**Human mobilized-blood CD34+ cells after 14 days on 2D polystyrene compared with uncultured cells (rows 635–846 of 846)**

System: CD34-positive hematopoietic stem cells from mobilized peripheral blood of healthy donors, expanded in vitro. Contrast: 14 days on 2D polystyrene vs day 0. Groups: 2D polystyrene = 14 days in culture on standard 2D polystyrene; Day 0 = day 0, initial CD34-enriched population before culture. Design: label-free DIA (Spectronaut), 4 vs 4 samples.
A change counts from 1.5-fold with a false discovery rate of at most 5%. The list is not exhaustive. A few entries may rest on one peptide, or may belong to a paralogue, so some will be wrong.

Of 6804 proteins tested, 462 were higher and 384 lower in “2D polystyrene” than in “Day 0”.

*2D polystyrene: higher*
* TYROBP TYRO protein tyrosine kinase-binding protein [1.8x, 4/4 agree]
* RDH11 Retinol dehydrogenase 11 [1.8x, 4/4 agree]
* IKBIP Inhibitor of nuclear factor kappa-B kinase-interacting protein [1.7x, 4/4 agree]
* RABGGTA Geranylgeranyl transferase type-2 subunit alpha [1.7x, 4/4 agree]
* LMBRD2 G-protein coupled receptor-associated protein LMBRD2 [1.7x, 4/4 agree]
* WDR26 WD repeat-containing protein 26 [1.7x, 4/4 agree]
* ARPC1A Actin-related protein 2/3 complex subunit 1A [1.7x, 4/4 agree]
* TRIM32 E3 ubiquitin-protein ligase TRIM32 [1.7x, 4/4 agree]
* CTSA Lysosomal protective protein [1.7x, 4/4 agree]
* EXTL2 Exostosin-like 2 [1.7x, 4/4 agree]
* EFR3A Protein EFR3 homolog A [1.7x, 4/4 agree]
* ABCC4 ATP-binding cassette sub-family C member 4 [1.7x, 4/4 agree]
* RAB4A Ras-related protein Rab-4A [1.7x, 4/4 agree]
* SAMSN1 SAM domain-containing protein SAMSN-1 [1.7x, 4/4 agree]
* SH3BP1 SH3 domain-binding protein 1 [1.7x, 4/4 agree]
* EPDR1 Mammalian ependymin-related protein 1 [1.7x, 4/4 agree]
* PAAF1 Proteasomal ATPase-associated factor 1 [1.7x, 4/4 agree]
* ATP6V1H V-type proton ATPase subunit H [1.7x, 4/4 agree]
* MOSPD2 Motile sperm domain-containing protein 2 [1.7x, 4/4 agree]
* ATP6V1G1 V-type proton ATPase subunit G 1 [1.7x, 4/4 agree]
* PFN3 Profilin-3 [1.7x, 4/4 agree]
* MYO1G Unconventional myosin-Ig [1.7x, 4/4 agree]
* THEMIS2 Protein THEMIS2 [1.7x, 4/4 agree]
* PXK PX domain-containing protein kinase-like protein [1.7x, 4/4 agree]
* RAB43 Ras-related protein Rab-43 [1.7x, 4/4 agree]
* UQCC6 Ubiquinol-cytochrome c reductase complex assembly factor 6 [1.7x, 4/4 agree]
* KYAT1 Kynurenine--oxoglutarate transaminase 1 [1.7x, 4/4 agree]
* RP2 Protein XRP2 [1.7x, 4/4 agree]
* DNAJC3 DnaJ homolog subfamily C member 3 [1.7x, 4/4 agree]
* SEC61A1 Protein transport protein Sec61 subunit alpha isoform 1 [1.7x, 4/4 agree]
* HSPA2 Heat shock-related 70 kDa protein 2 [1.7x, 4/4 agree]
* AGPAT1 1-acyl-sn-glycerol-3-phosphate acyltransferase alpha [1.7x, 4/4 agree]
* CBL E3 ubiquitin-protein ligase CBL [1.7x, 4/4 agree]
* PSAT1 Phosphoserine aminotransferase [1.7x, 4/4 agree]
* CLC Galectin-10 [1.7x, 4/4 agree]
* RAB33A Ras-related protein Rab-33A [1.7x, 4/4 agree]
* ANKRD44 Serine/threonine-protein phosphatase 6 regulatory ankyrin repeat subunit B [1.7x, 4/4 agree]
* NPEPPS Puromycin-sensitive aminopeptidase [1.7x, 4/4 agree]
* KIDINS220 Kinase D-interacting substrate of 220 kDa [1.7x, 4/4 agree]
* PRKCQ Protein kinase C theta type [1.7x, 4/4 agree]
* RABGGTB Geranylgeranyl transferase type-2 subunit beta [1.7x, 4/4 agree]
* ARL1 ADP-ribosylation factor-like protein 1 [1.7x, 4/4 agree]
* HCCS Holocytochrome c-type synthase [1.7x, 4/4 agree]
* SLC39A7 Zinc transporter SLC39A7 [1.7x, 4/4 agree]
* LNPK Endoplasmic reticulum junction formation protein lunapark [1.7x, 4/4 agree]
* UGGT1 UDP-glucose:glycoprotein glucosyltransferase 1 [1.7x, 4/4 agree]
* ITPR1 Inositol 1,4,5-trisphosphate-gated calcium channel ITPR1 [1.7x, 4/4 agree]
* PDXK Pyridoxal kinase [1.7x, 4/4 agree]
* SDSL Serine dehydratase-like [1.7x, 4/4 agree]
* CHPT1 Cholinephosphotransferase 1 [1.7x, 4/4 agree]
* MANBA Beta-mannosidase [1.7x, 4/4 agree]
* SARS1 Serine--tRNA ligase, cytoplasmic [1.7x, 4/4 agree]
* IMPA1 Inositol monophosphatase 1 [1.7x, 4/4 agree]
* PFKFB2 6-phosphofructo-2-kinase/fructose-2,6-bisphosphatase 2 [1.7x, 4/4 agree]
* PLD3 5'-3' exonuclease PLD3 [1.7x, 4/4 agree]
* ARHGAP15 Rho GTPase-activating protein 15 [1.7x, 4/4 agree]
* SKAP2 Src kinase-associated phosphoprotein 2 [1.7x, 4/4 agree]
* COX15 Heme A synthase COX15 [1.6x, 4/4 agree]
* CMAS N-acylneuraminate cytidylyltransferase [1.6x, 4/4 agree]
* RAPGEF6 Rap guanine nucleotide exchange factor 6 [1.6x, 4/4 agree]
* MPST 3-mercaptopyruvate sulfurtransferase [1.6x, 4/4 agree]
* HMGCL Hydroxymethylglutaryl-CoA lyase, mitochondrial [1.6x, 4/4 agree]
* IFT25 Intraflagellar transport protein 25 homolog [1.6x, 4/4 agree]
* ATPAF1 ATP synthase mitochondrial F1 complex assembly factor 1 [1.6x, 4/4 agree]
* ERGIC2 Endoplasmic reticulum-Golgi intermediate compartment protein 2 [1.6x, 4/4 agree]
* STX6 Syntaxin-6 [1.6x, 4/4 agree]
* SLC2A6 Solute carrier family 2, facilitated glucose transporter member 6 [1.6x, 4/4 agree]
* RAP2C Ras-related protein Rap-2c [1.6x, 4/4 agree]
* PIK3R6 Phosphoinositide 3-kinase regulatory subunit 6 [1.6x, 4/4 agree]
* ATP6V0A2 V-type proton ATPase 116 kDa subunit a 2 [1.6x, 4/4 agree]
* SNCA Alpha-synuclein [1.6x, 4/4 agree]
* FUT11 GDP-fucose protein O-fucosyltransferase 4 [1.6x, 4/4 agree]
* FUCA1 Tissue alpha-L-fucosidase [1.6x, 4/4 agree]
* OXSR1 Serine/threonine-protein kinase OSR1 [1.6x, 4/4 agree]
* NCEH1 Neutral cholesterol ester hydrolase 1 [1.6x, 4/4 agree]
* STXBP5 Syntaxin-binding protein 5 [1.6x, 4/4 agree]
* G6PD Glucose-6-phosphate 1-dehydrogenase [1.6x, 4/4 agree]
* FLOT2 Flotillin-2 [1.6x, 4/4 agree]
* PSMD10 26S proteasome non-ATPase regulatory subunit 10 [1.6x, 4/4 agree]
* STXBP2 Syntaxin-binding protein 2 [1.6x, 4/4 agree]
* NCSTN Nicastrin [1.6x, 4/4 agree]
* OS9 Protein OS-9 [1.6x, 4/4 agree]
* PSAP Prosaposin [1.6x, 4/4 agree]
* GMIP GEM-interacting protein [1.6x, 4/4 agree]
* CAVIN1 Caveolae-associated protein 1 [1.6x, 4/4 agree]
* DPM1 Dolichol-phosphate mannosyltransferase subunit 1 [1.6x, 4/4 agree]
* SEL1L Protein sel-1 homolog 1 [1.6x, 4/4 agree]
* TUT7 Terminal uridylyltransferase 7 [1.6x, 4/4 agree]
* GPD1L Glycerol-3-phosphate dehydrogenase 1-like protein [1.6x, 4/4 agree]
* PRKAA1 5'-AMP-activated protein kinase catalytic subunit alpha-1 [1.6x, 4/4 agree]
* ARRB2 Beta-arrestin-2 [1.6x, 4/4 agree]
* RAP2A Ras-related protein Rap-2a [1.6x, 4/4 agree]
* TMX3 Protein disulfide-isomerase TMX3 [1.6x, 4/4 agree]
* ATP6V1B2 V-type proton ATPase subunit B, brain isoform [1.6x, 4/4 agree]
* GCHFR GTP cyclohydrolase 1 feedback regulatory protein [1.6x, 4/4 agree]
* COMMD5 COMM domain-containing protein 5 [1.6x, 4/4 agree]
* PRDX4 Peroxiredoxin-4 [1.6x, 4/4 agree]
* LDHA L-lactate dehydrogenase A chain [1.6x, 4/4 agree]
* SNX9 Sorting nexin-9 [1.6x, 4/4 agree]
* PRKAG1 5'-AMP-activated protein kinase subunit gamma-1 [1.6x, 4/4 agree]
* RTCA RNA 3'-terminal phosphate cyclase [1.6x, 4/4 agree]
* TEX264 Testis-expressed protein 264 [1.6x, 4/4 agree]
* PFKP ATP-dependent 6-phosphofructokinase, platelet type [1.6x, 4/4 agree]
* PGP Glycerol-3-phosphate phosphatase [1.6x, 4/4 agree]
* DPM3 Dolichol-phosphate mannosyltransferase subunit 3 [1.6x, 4/4 agree]
* PLSCR3 Phospholipid scramblase 3 [1.6x, 4/4 agree]
* UGP2 UTP--glucose-1-phosphate uridylyltransferase [1.6x, 4/4 agree]
* TMUB1 Transmembrane and ubiquitin-like domain-containing protein 1 [1.6x, 4/4 agree]
* FLOT1 Flotillin-1 [1.5x, 4/4 agree]
* ARSA Arylsulfatase A [1.5x, 4/4 agree]
* FAM114A2 Protein FAM114A2 [1.5x, 4/4 agree]
* RNF123 E3 ubiquitin-protein ligase RNF123 [1.5x, 4/4 agree]
* HSD17B11 Estradiol 17-beta-dehydrogenase 11 [1.5x, 4/4 agree]
* YKT6 Synaptobrevin homolog YKT6 [1.5x, 4/4 agree]
* TRIP10 Cdc42-interacting protein 4 [1.5x, 4/4 agree]
* SSH3 Protein phosphatase Slingshot homolog 3 [1.5x, 4/4 agree]
* LASP1 LIM and SH3 domain protein 1 [1.5x, 4/4 agree]
* DCAF11 DDB1- and CUL4-associated factor 11 [1.5x, 4/4 agree]
* MAPK8 Mitogen-activated protein kinase 8 [1.5x, 4/4 agree]
* PPP4R1 Serine/threonine-protein phosphatase 4 regulatory subunit 1 [1.5x, 4/4 agree]
* UBR1 E3 ubiquitin-protein ligase UBR1 [1.5x, 4/4 agree]
* SEC24D Protein transport protein Sec24D [1.5x, 4/4 agree]
* GGH Gamma-glutamyl hydrolase [1.5x, 4/4 agree]
* PLCG2 1-phosphatidylinositol 4,5-bisphosphate phosphodiesterase gamma-2 [1.5x, 4/4 agree]
* TTC27 Tetratricopeptide repeat protein 27 [1.5x, 4/4 agree]
* TTC7B Tetratricopeptide repeat protein 7B [1.5x, 4/4 agree]
* BNIP2 BCL2/adenovirus E1B 19 kDa protein-interacting protein 2 [1.5x, 4/4 agree]
* PPM1B Protein phosphatase 1B [1.5x, 4/4 agree]
* PPM1A Protein phosphatase 1A [1.5x, 4/4 agree]
* HBS1L HBS1-like protein [1.5x, 4/4 agree]
* E2F4 Transcription factor E2F4 [1.5x, 4/4 agree]
* GLG1 Golgi apparatus protein 1 [1.5x, 4/4 agree]
* RAB24 Ras-related protein Rab-24 [1.5x, 4/4 agree]
* ZBTB7A Zinc finger and BTB domain-containing protein 7A [1.5x, 4/4 agree]
* LRSAM1 E3 ubiquitin-protein ligase LRSAM1 [1.5x, 4/4 agree]
* ACLY ATP-citrate synthase [1.5x, 4/4 agree]
* CIAO2B Cytosolic iron-sulfur assembly component 2B [1.5x, 4/4 agree]
* DNAJC6 Auxilin [1.5x, 4/4 agree]
* SHMT2 Serine hydroxymethyltransferase, mitochondrial [1.5x, 4/4 agree]
* ARAP1 Arf-GAP with Rho-GAP domain, ANK repeat and PH domain-containing protein 1 [1.5x, 4/4 agree]
* KRAS GTPase KRas [1.5x, 4/4 agree]

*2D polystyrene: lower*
* SMARCD1 SWI/SNF-related matrix-associated actin-dependent regulator of chromatin subfamily D member 1 [1.6x, 4/4 agree]
* ADNP Activity-dependent neuroprotector homeobox protein [1.6x, 4/4 agree]
* GYG1 Glycogenin-1 [1.6x, 4/4 agree]
* SAFB2 Scaffold attachment factor B2 [1.6x, 4/4 agree]
* BUD23 18S rRNA (guanine-N(7))-methyltransferase [1.6x, 4/4 agree]
* RUNX2 Runt-related transcription factor 2 [1.6x, 4/4 agree]
* C1orf174 UPF0688 protein C1orf174 [1.6x, 4/4 agree]
* CCT4 T-complex protein 1 subunit delta [1.6x, 4/4 agree]
* LARP7 La-related protein 7 [1.6x, 4/4 agree]
* ESF1 ESF1 homolog [1.6x, 4/4 agree]
* NXF1 Nuclear RNA export factor 1 [1.6x, 4/4 agree]
* UPF3B Regulator of nonsense transcripts 3B [1.6x, 4/4 agree]
* SRPRB Signal recognition particle receptor subunit beta [1.6x, 4/4 agree]
* TXLNA Alpha-taxilin [1.6x, 4/4 agree]
* PPAN Suppressor of SWI4 1 homolog [1.6x, 4/4 agree]
* JTB Protein JTB [1.6x, 4/4 agree]
* TACC3 Transforming acidic coiled-coil-containing protein 3 [1.6x, 4/4 agree]
* TRMT6 tRNA (adenine(58)-N(1))-methyltransferase non-catalytic subunit TRM6 [1.6x, 4/4 agree]
* NEK2 Serine/threonine-protein kinase Nek2 [1.6x, 4/4 agree]
* UTP4 U3 small nucleolar RNA-associated protein 4 homolog [1.6x, 4/4 agree]
* BST2 Bone marrow stromal antigen 2 [1.6x, 4/4 agree]
* DAGLB Diacylglycerol lipase-beta [1.6x, 4/4 agree]
* CETN2 Centrin-2 [1.6x, 4/4 agree]
* SRSF4 Serine/arginine-rich splicing factor 4 [1.6x, 4/4 agree]
* SUGP1 SURP and G-patch domain-containing protein 1 [1.6x, 4/4 agree]
* SRSF1 Serine/arginine-rich splicing factor 1 [1.6x, 4/4 agree]
* ALKBH7 Alpha-ketoglutarate-dependent dioxygenase alkB homolog 7, mitochondrial [1.6x, 4/4 agree]
* NUFIP2 FMR1-interacting protein NUFIP2 [1.6x, 4/4 agree]
* RPP38 Ribonuclease P protein subunit p38 [1.6x, 4/4 agree]
* GPSM1 G-protein-signaling modulator 1 [1.6x, 4/4 agree]
* DNPEP Aspartyl aminopeptidase [1.6x, 4/4 agree]
* RPS7 Small ribosomal subunit protein eS7 [1.6x, 4/4 agree]
* MLH1 DNA mismatch repair protein Mlh1 [1.6x, 4/4 agree]
* LYN Tyrosine-protein kinase Lyn [1.6x, 4/4 agree]
* MRPL17 Large ribosomal subunit protein bL17m [1.6x, 4/4 agree]
* RBM34 RNA-binding protein 34 [1.6x, 4/4 agree]
* HNRNPA3 Heterogeneous nuclear ribonucleoprotein A3 [1.6x, 4/4 agree]
* RPL35A Large ribosomal subunit protein eL33 [1.5x, 4/4 agree]
* NACA Nascent polypeptide-associated complex subunit alpha, muscle-specific form [1.5x, 4/4 agree]
* DNMT1 DNA (cytosine-5)-methyltransferase 1 [1.5x, 4/4 agree]
* POLR1A DNA-directed RNA polymerase I subunit RPA1 [1.5x, 4/4 agree]
* TBR1 T-box brain protein 1 [1.5x, 4/4 agree]
* PDHB Pyruvate dehydrogenase E1 component subunit beta, mitochondrial [1.5x, 4/4 agree]
* TRMT112 Multifunctional methyltransferase subunit TRM112-like protein [1.5x, 4/4 agree]
* DHX37 Probable ATP-dependent RNA helicase DHX37 [1.5x, 4/4 agree]
* MSRB2 Methionine-R-sulfoxide reductase B2, mitochondrial [1.5x, 4/4 agree]
* IRF2BP1 Interferon regulatory factor 2-binding protein 1 [1.5x, 4/4 agree]
* IPO5 Importin-5 [1.5x, 4/4 agree]
* ZNRD2 Protein ZNRD2 [1.5x, 4/4 agree]
* CUX1 Protein CASP [1.5x, 4/4 agree]
* FARS2 Phenylalanine--tRNA ligase, mitochondrial [1.5x, 4/4 agree]
* FTSJ3 pre-rRNA 2'-O-ribose RNA methyltransferase FTSJ3 [1.5x, 4/4 agree]
* PNO1 RNA-binding protein PNO1 [1.5x, 4/4 agree]
* KRR1 KRR1 small subunit processome component homolog [1.5x, 4/4 agree]
* MOV10 Helicase MOV-10 [1.5x, 4/4 agree]
* POGLUT3 Protein O-glucosyltransferase 3 [1.5x, 4/4 agree]
* RBM15B Putative RNA-binding protein 15B [1.5x, 4/4 agree]
* POLR1B DNA-directed RNA polymerase I subunit RPA2 [1.5x, 4/4 agree]
* DDX21 Nucleolar RNA helicase 2 [1.5x, 4/4 agree]
* ARL14EP ARL14 effector protein [1.5x, 4/4 agree]
* RPS12 Small ribosomal subunit protein eS12 [1.5x, 4/4 agree]
* TSEN54 tRNA-splicing endonuclease subunit Sen54 [1.5x, 4/4 agree]
* IDH2 Isocitrate dehydrogenase [NADP], mitochondrial [1.5x, 4/4 agree]
* SYNJ2BP Synaptojanin-2-binding protein [1.5x, 4/4 agree]
* WARS2 Tryptophan--tRNA ligase, mitochondrial [1.5x, 4/4 agree]
* SRRM1 Serine/arginine repetitive matrix protein 1 [1.5x, 4/4 agree]
* DHX9 ATP-dependent RNA helicase A [1.5x, 4/4 agree]
* RING1 E3 ubiquitin-protein ligase RING1 [1.5x, 4/4 agree]
* USF2 Upstream stimulatory factor 2 [1.5x, 4/4 agree]
* PES1 Pescadillo homolog [1.5x, 4/4 agree]
* MORF4L1 Mortality factor 4-like protein 1 [1.5x, 4/4 agree]